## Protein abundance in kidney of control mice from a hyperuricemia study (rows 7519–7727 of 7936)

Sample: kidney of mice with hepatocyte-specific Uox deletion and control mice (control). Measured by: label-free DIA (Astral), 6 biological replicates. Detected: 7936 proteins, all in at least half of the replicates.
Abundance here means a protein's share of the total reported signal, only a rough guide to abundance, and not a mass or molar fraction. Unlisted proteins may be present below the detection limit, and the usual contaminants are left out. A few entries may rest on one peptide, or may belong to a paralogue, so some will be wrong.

| Rank | Gene | Accession | Description | Amount (ppm) | Seen in |
| --- | --- | --- | --- | --- | --- |
| 7519 | Cdkn1c | P49919 | Cyclin-dependent kinase inhibitor 1C | 2.7 | 4/6 |
| 7520 | Kti12 | Q9D1R2 | Protein KTI12 homolog | 2.7 | 4/6 |
| 7521 | Baz2a | Q91YE5 | Bromodomain adjacent to zinc finger domain protein 2A | 2.7 | 4/6 |
| 7522 | Zfp512b | Q6PHP4 | Zinc finger protein 512B | 2.7 | 5/6 |
| 7523 | Rxrb | P28704 | Retinoic acid receptor RXR-beta | 2.7 | 4/6 |
| 7524 | Epb41l4b | Q9JMC8 | Band 4.1-like protein 4B | 2.7 | 4/6 |
| 7525 | Ror2 | Q9Z138 | Tyrosine-protein kinase transmembrane receptor ROR2 | 2.7 | 4/6 |
| 7526 | Gpr108 | Q91WD0 | Protein GPR108 | 2.7 | 5/6 |
| 7527 | Cacul1 | Q8R0X2 | CDK2-associated and cullin domain-containing protein 1 | 2.7 | 6/6 |
| 7528 | Trub1 | Q8C0D0 | Pseudouridylate synthase TRUB1 | 2.7 | 5/6 |
| 7529 | Tesk2 | Q8VCT9 | Dual specificity testis-specific protein kinase 2 | 2.7 | 3/6 |
| 7530 | Taf6l | Q8R2K4 | TAF6-like RNA polymerase II p300/CBP-associated factor-associated factor 65 kDa subunit 6L | 2.7 | 5/6 |
| 7531 | Atg12 | Q9CQY1 | Ubiquitin-like protein ATG12 | 2.7 | 3/6 |
| 7532 | Ccdc158 | Q8CDI6 | Coiled-coil domain-containing protein 158 | 2.7 | 6/6 |
| 7533 | Gimap1 | P70224 | GTPase IMAP family member 1 | 2.7 | 3/6 |
| 7534 | Utp6 | Q8VCY6 | U3 small nucleolar RNA-associated protein 6 homolog | 2.7 | 5/6 |
| 7535 | Camsap1 | A2AHC3 | Calmodulin-regulated spectrin-associated protein 1 | 2.7 | 4/6 |
| 7536 | Sgf29 | Q9DA08 | SAGA-associated factor 29 | 2.7 | 5/6 |
| 7537 | Cd163 | Q2VLH6 | Scavenger receptor cysteine-rich type 1 protein M130 | 2.7 | 3/6 |
| 7538 | Zdhhc6 | Q9CPV7 | Palmitoyltransferase ZDHHC6 | 2.7 | 4/6 |
| 7539 | Adgrl4 | Q923X1 | Adhesion G protein-coupled receptor L4 | 2.7 | 5/6 |
| 7540 | Serinc3 | Q9QZI9 | Serine incorporator 3 | 2.7 | 3/6 |
| 7541 | Eif4enif1 | Q9EST3 | Eukaryotic translation initiation factor 4E transporter | 2.7 | 4/6 |
| 7542 | Iigp1c | Q3UED7 | Interferon-gamma-inducible GTPase Ifgga2 protein | 2.7 | 4/6 |
| 7543 | Gtf2h4 | O70422 | General transcription factor IIH subunit 4 | 2.7 | 4/6 |
| 7544 | Ctrb1 | Q9CR35 | Chymotrypsinogen B | 2.6 | 4/6 |
| 7545 | Dus2 | Q9D7B1 | tRNA-dihydrouridine(20) synthase [NAD(P)+]-like | 2.6 | 3/6 |
| 7546 | Dab2ip | Q3UHC7 | Disabled homolog 2-interacting protein | 2.6 | 4/6 |
| 7547 | Ercc3 | P49135 | General transcription and DNA repair factor IIH helicase/translocase subunit XPB | 2.6 | 5/6 |
| 7548 | B3galt6 | Q91Z92 | Beta-1,3-galactosyltransferase 6 | 2.6 | 4/6 |
| 7549 | Elp6 | Q8BK75 | Elongator complex protein 6 | 2.6 | 5/6 |
| 7550 | Arln | Q99M08 | Sarcoplasmic/endoplasmic reticulum calcium ATPase regulator ARLN | 2.6 | 4/6 |
| 7551 | Gimap7 | Q8R379 | GTPase, IMAP family member 7 | 2.6 | 3/6 |
| 7552 | Ncs1 | Q8BNY6 | Neuronal calcium sensor 1 | 2.6 | 4/6 |
| 7553 | Cradd | O88843 | Death domain-containing protein CRADD | 2.6 | 6/6 |
| 7554 | Plac9 | Q8K262 | Placenta-specific protein 9 | 2.6 | 4/6 |
| 7555 | Atf7 | Q8R0S1 | Cyclic AMP-dependent transcription factor ATF-7 | 2.6 | 5/6 |
| 7556 | Fmn1 | Q05860 | Formin-1 | 2.6 | 3/6 |
| 7557 | Phospho1 | Q8R2H9 | Phosphoethanolamine/phosphocholine phosphatase | 2.6 | 4/6 |
| 7558 | Esf1 | Q3V1V3 | ESF1 homolog | 2.6 | 4/6 |
| 7559 | Lamc3 | Q9R0B6 | Laminin subunit gamma-3 | 2.6 | 5/6 |
| 7560 | Apbb1ip | Q8R5A3 | Amyloid beta A4 precursor protein-binding family B member 1-interacting protein | 2.6 | 4/6 |
| 7561 | Sdc1 | P18828 | Syndecan-1 | 2.6 | 3/6 |
| 7562 | Pfkfb4 | Q6DTY7 | 6-phosphofructo-2-kinase/fructose-2,6-bisphosphatase 4 | 2.6 | 4/6 |
| 7563 | Cxcl12 | P40224 | Stromal cell-derived factor 1 | 2.6 | 3/6 |
| 7564 | Gatad2b | Q8VHR5 | Transcriptional repressor p66-beta | 2.6 | 4/6 |
| 7565 | Znf771 | Q8BJ90 | Zinc finger protein 771 | 2.6 | 5/6 |
| 7566 | Maged2 | Q3TFU3 | MAGE domain-containing protein | 2.5 | 3/6 |
| 7567 | Mbd1 | Q9Z2E2 | Methyl-CpG-binding domain protein 1 | 2.5 | 5/6 |
| 7568 | S100a8 | P27005 | Protein S100-A8 | 2.5 | 3/6 |
| 7569 | Ubxn8 | Q9QZ49 | UBX domain-containing protein 8 | 2.5 | 5/6 |
| 7570 | Pcgf2 | P23798 | Polycomb group RING finger protein 2 | 2.5 | 3/6 |
| 7571 | Myo1f | P70248 | Unconventional myosin-If | 2.5 | 3/6 |
| 7572 | Fbxw9 | F8VPX2 | F-box and WD-40 domain protein 9 | 2.5 | 5/6 |
| 7573 | Ropn1l | Q9EQ00 | Ropporin-1-like protein | 2.5 | 5/6 |
| 7574 | Clcn6 | O35454 | H(+)/Cl(-) exchange transporter 6 | 2.5 | 4/6 |
| 7575 | Ifngr1 | P15261 | Interferon gamma receptor 1 | 2.5 | 3/6 |
| 7576 | Arid4b | A2CG63 | AT-rich interactive domain-containing protein 4B | 2.5 | 4/6 |
| 7577 | Q6YIY0 | Q6YIY0 | Gag protein | 2.5 | 3/6 |
| 7578 | Elovl1 | Q9JLJ5 | Very long chain fatty acid elongase 1 | 2.5 | 6/6 |
| 7579 | Ccdc126 | Q8BIS8 | Coiled-coil domain-containing protein 126 | 2.5 | 5/6 |
| 7580 | Cyp2j6 | O54750 | Cytochrome P450 2J6 | 2.5 | 6/6 |
| 7581 | Cpne8 | Q9DC53 | Copine-8 | 2.5 | 3/6 |
| 7582 | Sh3bp5 | Q9Z131 | SH3 domain-binding protein 5 | 2.5 | 5/6 |
| 7583 | Igkv4-74 | A0A0B4J1I3 | Immunoglobulin kappa variable 4-74 | 2.5 | 4/6 |
| 7584 | Nfat5 | Q9WV30 | Nuclear factor of activated T-cells 5 | 2.5 | 3/6 |
| 7585 | Ascc1 | Q9D8Z1 | Activating signal cointegrator 1 complex subunit 1 | 2.5 | 6/6 |
| 7586 | Gle1 | Q8R322 | mRNA export factor GLE1 | 2.4 | 4/6 |
| 7587 | Katnb1 | Q8BG40 | Katanin p80 WD40 repeat-containing subunit B1 | 2.4 | 5/6 |
| 7588 | Vstm4 | T1NXB5 | V-set and transmembrane domain-containing protein 4 | 2.4 | 3/6 |
| 7589 | Kdm1b | Q8CIG3 | Lysine-specific histone demethylase 1B | 2.4 | 4/6 |
| 7590 | Aven | Q9D9K3 | Cell death regulator Aven | 2.4 | 3/6 |
| 7591 | Trim26 | Q99PN3 | Tripartite motif-containing protein 26 | 2.4 | 3/6 |
| 7592 | Rnf34 | Q99KR6 | E3 ubiquitin-protein ligase RNF34 | 2.4 | 6/6 |
| 7593 | Cdc42se1 | Q8BHL7 | CDC42 small effector protein 1 | 2.4 | 4/6 |
| 7594 | Phf10 | Q9D8M7 | PHD finger protein 10 | 2.4 | 4/6 |
| 7595 | Ctc1 | Q5SUQ9 | CST complex subunit CTC1 | 2.4 | 5/6 |
| 7596 | Ighv1-12 | A0A075B5U0 | Immunoglobulin heavy variable V1-12 | 2.4 | 3/6 |
| 7597 | Cnot4 | Q8BT14 | CCR4-NOT transcription complex subunit 4 | 2.4 | 5/6 |
| 7598 | Trps1 | Q925H1 | Zinc finger transcription factor Trps1 | 2.4 | 5/6 |
| 7599 | Naip5 | Q9R016 | Baculoviral IAP repeat-containing protein 1e | 2.4 | 3/6 |
| 7600 | Slc38a9 | Q8BGD6 | Neutral amino acid transporter 9 | 2.4 | 5/6 |
| 7601 | Fam120b | Q6RI63 | Constitutive coactivator of peroxisome proliferator-activated receptor gamma | 2.4 | 4/6 |
| 7602 | Pomgnt2 | Q8BW41 | Protein O-linked-mannose beta-1,4-N-acetylglucosaminyltransferase 2 | 2.4 | 4/6 |
| 7603 | Rasa4 | Q6PFQ7 | Ras GTPase-activating protein 4 | 2.4 | 3/6 |
| 7604 | Smarcal1 | Q8BJL0 | SWI/SNF-related matrix-associated actin-dependent regulator of chromatin subfamily A-like protein 1 | 2.4 | 5/6 |
| 7605 | Polr3b | P59470 | DNA-directed RNA polymerase III subunit RPC2 | 2.4 | 4/6 |
| 7606 | Dach1 | Q9QYB2 | Dachshund homolog 1 | 2.4 | 4/6 |
| 7607 | Iglc3 | P01845 | Ig lambda-3 chain C region | 2.3 | 3/6 |
| 7608 | Ppan | Q91YU8 | Suppressor of SWI4 1 homolog | 2.3 | 5/6 |
| 7609 | Ttc32 | Q9DAC7 | Tetratricopeptide repeat protein 32 | 2.3 | 6/6 |
| 7610 | Arhgap4 | B1AUX5 | Rho GTPase activating protein 4 | 2.3 | 4/6 |
| 7611 | Pop4 | Q9CR08 | Ribonuclease P protein subunit p29 | 2.3 | 5/6 |
| 7612 | Slc36a1 | Q8K4D3 | Proton-coupled amino acid transporter 1 | 2.3 | 4/6 |
| 7613 | Mapk13 | Q9Z1B7 | Mitogen-activated protein kinase 13 | 2.3 | 3/6 |
| 7614 | Anxa9 | Q9JHQ0 | Annexin A9 | 2.3 | 4/6 |
| 7615 | Cntnap3 | E9PY62 | Contactin associated protein-like 3 | 2.3 | 4/6 |
| 7616 | Cxxc5 | Q91WA4 | CXXC-type zinc finger protein 5 | 2.3 | 6/6 |
| 7617 | Cldn1 | O88551 | Claudin-1 | 2.3 | 3/6 |
| 7618 | Gramd4 | Q8CB44 | GRAM domain-containing protein 4 | 2.3 | 6/6 |
| 7619 | Utp20 | Q5XG71 | Small subunit processome component 20 homolog | 2.3 | 5/6 |
| 7620 | Pik3r2 | O08908 | Phosphatidylinositol 3-kinase regulatory subunit beta | 2.3 | 4/6 |
| 7621 | Rflnb | Q5SVD0 | Refilin-B | 2.3 | 5/6 |
| 7622 | Cstf2t | Q8C7E9 | Cleavage stimulation factor subunit 2 tau variant | 2.3 | 6/6 |
| 7623 | Atg4c | Q811C2 | Cysteine protease ATG4C | 2.2 | 3/6 |
| 7624 | Aplf | Q9D842 | Aprataxin and PNK-like factor | 2.2 | 4/6 |
| 7625 | Ramp2 | Q9WUP0 | Receptor activity-modifying protein 2 | 2.2 | 4/6 |
| 7626 | Gas1 | Q01721 | Growth arrest-specific protein 1 | 2.2 | 4/6 |
| 7627 | Rpf1 | Q7TND5 | Ribosome production factor 1 | 2.2 | 3/6 |
| 7628 | Adamtsl1 | Q8BLI0 | ADAMTS-like protein 1 | 2.2 | 3/6 |
| 7629 | Hps3 | Q91VB4 | BLOC-2 complex member HPS3 | 2.2 | 4/6 |
| 7630 | Knop1 | Q9Z2Q2 | Lysine-rich nucleolar protein 1 | 2.2 | 3/6 |
| 7631 | Usp34 | Q6ZQ93 | Ubiquitin carboxyl-terminal hydrolase 34 | 2.2 | 4/6 |
| 7632 | Dusp16 | F6UIK0 | Dual specificity phosphatase 16 | 2.2 | 4/6 |
| 7633 | Phf2 | Q9WTU0 | Lysine-specific demethylase PHF2 | 2.2 | 4/6 |
| 7634 | Cep295 | Q8BQ48 | Centrosomal protein of 295 kDa | 2.2 | 5/6 |
| 7635 | Slc7a5 | Q9Z127 | Large neutral amino acids transporter small subunit 1 | 2.2 | 4/6 |
| 7636 | Med21 | Q9CQ39 | Mediator of RNA polymerase II transcription subunit 21 | 2.2 | 6/6 |
| 7637 | Smtnl2 | Q8CI12 | Smoothelin-like protein 2 | 2.2 | 3/6 |
| 7638 | Hmga2 | P52927 | High mobility group protein HMGI-C | 2.2 | 4/6 |
| 7639 | Skap2 | Q3UND0 | Src kinase-associated phosphoprotein 2 | 2.2 | 3/6 |
| 7640 | Afg2b | A0A7N9VSG0 | ATPase family gene 2 protein homolog B | 2.2 | 5/6 |
| 7641 | Pstpip2 | Q99M15 | Proline-serine-threonine phosphatase-interacting protein 2 | 2.2 | 4/6 |
| 7642 | Sfr1 | Q8BP27 | Swi5-dependent recombination DNA repair protein 1 homolog | 2.2 | 5/6 |
| 7643 | Pld2 | P97813 | Phospholipase D2 | 2.2 | 3/6 |
| 7644 | Wtip | Q7TQJ8 | Wilms tumor protein 1-interacting protein | 2.2 | 3/6 |
| 7645 | Usf2 | Q64705 | Upstream stimulatory factor 2 | 2.1 | 4/6 |
| 7646 | Zbp1 | Q9QY24 | Z-DNA-binding protein 1 | 2.1 | 4/6 |
| 7647 | Txlng | Q8BHN1 | Gamma-taxilin | 2.1 | 3/6 |
| 7648 | Gpihbp1 | Q9D1N2 | Glycosylphosphatidylinositol-anchored high density lipoprotein-binding protein 1 | 2.1 | 3/6 |
| 7649 | Nab2 | Q61127 | NGFI-A-binding protein 2 | 2.1 | 5/6 |
| 7650 | Clstn1 | Q9EPL2 | Calsyntenin-1 | 2.1 | 3/6 |
| 7651 | Polr1a | O35134 | DNA-directed RNA polymerase I subunit RPA1 | 2.1 | 4/6 |
| 7652 | Tmco4 | Q91WU4 | Transmembrane and coiled-coil domain-containing protein 4 | 2.1 | 5/6 |
| 7653 | Ell | O08856 | RNA polymerase II elongation factor ELL | 2.1 | 4/6 |
| 7654 | Cep170 | Q6A065 | Centrosomal protein of 170 kDa | 2.1 | 4/6 |
| 7655 | Ripk3 | Q9QZL0 | Receptor-interacting serine/threonine-protein kinase 3 | 2.1 | 3/6 |
| 7656 | F5 | O88783 | Coagulation factor V | 2.1 | 5/6 |
| 7657 | Cdc27 | A2A6Q5 | Cell division cycle protein 27 homolog | 2.1 | 3/6 |
| 7658 | Scn7a | B1AYL1 | Sodium channel protein type 7 subunit alpha | 2.1 | 4/6 |
| 7659 | Atg4a | Q8C9S8 | Cysteine protease ATG4A | 2.1 | 4/6 |
| 7660 | Prg2 | Q61878 | Bone marrow proteoglycan | 2.1 | 3/6 |
| 7661 | Recql | Q9Z129 | ATP-dependent DNA helicase Q1 | 2.1 | 4/6 |
| 7662 | Inpp4b | Q6P1Y8 | Type II inositol 3,4-bisphosphate 4-phosphatase | 2.1 | 3/6 |
| 7663 | Nr2c2ap | Q3TV70 | Nuclear receptor 2C2-associated protein | 2.1 | 4/6 |
| 7664 | Lpin2 | Q99PI5 | Phosphatidate phosphatase LPIN2 | 2.1 | 4/6 |
| 7665 | Selenok | Q9JLJ1 | Selenoprotein K | 2.1 | 3/6 |
| 7666 | Fam174a | Q9D3L0 | Membrane protein FAM174A | 2.1 | 5/6 |
| 7667 | Wfdc15b | Q9JHY4 | WAP four-disulfide core domain protein 15B | 2.1 | 4/6 |
| 7668 | Mapk8 | Q91Y86 | Mitogen-activated protein kinase 8 | 2 | 4/6 |
| 7669 | Stard7 | Q8R1R3 | StAR-related lipid transfer protein 7, mitochondrial | 2 | 3/6 |
| 7670 | Ncoa1 | P70365 | Nuclear receptor coactivator 1 | 2 | 4/6 |
| 7671 | Ap5m1 | Q8BJ63 | AP-5 complex subunit mu-1 | 2 | 3/6 |
| 7672 | Setd1a | E9PYH6 | Histone-lysine N-methyltransferase SETD1A | 2 | 4/6 |
| 7673 | Tdp2 | Q9JJX7 | Tyrosyl-DNA phosphodiesterase 2 | 2 | 4/6 |
| 7674 | Sap130 | Q8BIH0 | Histone deacetylase complex subunit SAP130 | 2 | 5/6 |
| 7675 | Naaladl2 | A0A0N4SUJ3 | N-acetylated alpha-linked acidic dipeptidase-like 2 | 2 | 4/6 |
| 7676 | Appbp2 | Q9DAX9 | Amyloid protein-binding protein 2 | 2 | 4/6 |
| 7677 | Ubxn2a | Q99KJ0 | UBX domain-containing protein 2A | 2 | 4/6 |
| 7678 | Igf2bp1 | O88477 | Insulin-like growth factor 2 mRNA-binding protein 1 | 2 | 3/6 |
| 7679 | Cln5 | Q3UMW8 | Bis(monoacylglycero)phosphate synthase CLN5 | 2 | 4/6 |
| 7680 | Polr1has | Q8R0E5 | RNA polymerase I subunit H | 2 | 5/6 |
| 7681 | Furin | P23188 | Furin | 2 | 4/6 |
| 7682 | Ighv1-62-2 | A0A075B680 | Immunoglobulin heavy variable 1-62-2 | 2 | 3/6 |
| 7683 | Ano1 | Q8BHY3 | Anoctamin-1 | 2 | 4/6 |
| 7684 | Sgk3 | Q9ERE3 | Serine/threonine-protein kinase Sgk3 | 2 | 4/6 |
| 7685 | Tsen2 | Q6P7W5 | tRNA-splicing endonuclease subunit Sen2 | 2 | 6/6 |
| 7686 | Pick1 | Q62083 | PRKCA-binding protein | 2 | 4/6 |
| 7687 | Birc2 | Q62210 | Baculoviral IAP repeat-containing protein 2 | 2 | 4/6 |
| 7688 | Robo1 | O89026 | Roundabout homolog 1 | 2 | 4/6 |
| 7689 | Abt1 | Q9QYL7 | Activator of basal transcription 1 | 2 | 3/6 |
| 7690 | Zgpat | Q8VDM1 | Zinc finger CCCH-type with G patch domain-containing protein | 1.9 | 4/6 |
| 7691 | Gpsm1 | Q6IR34 | G-protein-signaling modulator 1 | 1.9 | 5/6 |
| 7692 | Taf5l | Q91WQ5 | TAF5-like RNA polymerase II p300/CBP-associated factor-associated factor 65 kDa subunit 5L | 1.9 | 4/6 |
| 7693 | Orc4 | O88708 | Origin recognition complex subunit 4 | 1.9 | 6/6 |
| 7694 | Dpysl5 | Q9EQF6 | Dihydropyrimidinase-related protein 5 | 1.9 | 4/6 |
| 7695 | Rab11fip1 | Q9D620 | Rab11 family-interacting protein 1 | 1.9 | 4/6 |
| 7696 | Retreg2 | Q6NS82 | Reticulophagy regulator 2 | 1.9 | 4/6 |
| 7697 | Nsa2 | Q9CR47 | Ribosome biogenesis protein NSA2 homolog | 1.9 | 3/6 |
| 7698 | Znf672 | Q99LH4 | Zinc finger protein 672 | 1.9 | 4/6 |
| 7699 | Tasor | Q69ZR9 | Protein TASOR | 1.9 | 3/6 |
| 7700 | Cd40 | P27512 | Tumor necrosis factor receptor superfamily member 5 | 1.9 | 3/6 |
| 7701 | Znf592 | Q8BHZ4 | Zinc finger protein 592 | 1.9 | 4/6 |
| 7702 | Bicd1 | Q8BR07 | Protein bicaudal D homolog 1 | 1.9 | 5/6 |
| 7703 | Q8WUR0 | Q8WUR0 | Protein C19orf12 homolog | 1.9 | 3/6 |
| 7704 | Rab5if | Q9CQT9 | GEL complex subunit OPTI | 1.9 | 4/6 |
| 7705 | Ensa | P60840 | Alpha-endosulfine | 1.9 | 6/6 |
| 7706 | Mmp8 | O70138 | Neutrophil collagenase | 1.8 | 3/6 |
| 7707 | Apaf1 | O88879 | Apoptotic protease-activating factor 1 | 1.8 | 3/6 |
| 7708 | Ly75 | Q60767 | Lymphocyte antigen 75 | 1.8 | 3/6 |
| 7709 | Tmem30b | Q8BHG3 | Cell cycle control protein 50B | 1.8 | 5/6 |
| 7710 | Vps37b | Q8R0J7 | Vacuolar protein sorting-associated protein 37B | 1.8 | 5/6 |
| 7711 | Slc39a10 | Q6P5F6 | Zinc transporter ZIP10 | 1.8 | 3/6 |
| 7712 | Rell1 | Q8K2J7 | RELT-like protein 1 | 1.8 | 6/6 |
| 7713 | Zcchc17 | Q9ESX4 | Zinc finger CCHC domain-containing protein 17 | 1.8 | 3/6 |
| 7714 | A0A0A0UCD5 | A0A0A0UCD5 | Envelope protein | 1.8 | 3/6 |
| 7715 | Syf2 | Q9D198 | Pre-mRNA-splicing factor SYF2 | 1.8 | 3/6 |
| 7716 | Dtx3 | Q80V91 | Probable E3 ubiquitin-protein ligase DTX3 | 1.8 | 3/6 |
| 7717 | Pde5a | Q8CG03 | cGMP-specific 3',5'-cyclic phosphodiesterase | 1.8 | 4/6 |
| 7718 | Phaf1 | Q922R1 | Phagosome assembly factor 1 | 1.8 | 4/6 |
| 7719 | Rcl1 | Q9JJT0 | RNA 3'-terminal phosphate cyclase-like protein | 1.8 | 4/6 |
| 7720 | Ift56 | Q8BS45 | Intraflagellar transport protein 56 | 1.8 | 3/6 |
| 7721 | Nefl | P08551 | Neurofilament light polypeptide | 1.8 | 3/6 |
| 7722 | Cenpa | O35216 | Histone H3-like centromeric protein A | 1.8 | 3/6 |
| 7723 | Gm11992 | Q5SS90 | Uncharacterized protein C7orf57 homolog | 1.8 | 3/6 |
| 7724 | Acbd4 | Q80X94 | Acyl-Coenzyme A binding domain containing 4 | 1.8 | 5/6 |
| 7725 | Ccn1 | P18406 | CCN family member 1 | 1.8 | 4/6 |
| 7726 | Il33 | Q8BVZ5 | Interleukin-33 | 1.8 | 5/6 |
| 7727 | Ctdspl | P58465 | CTD small phosphatase-like protein | 1.7 | 4/6 |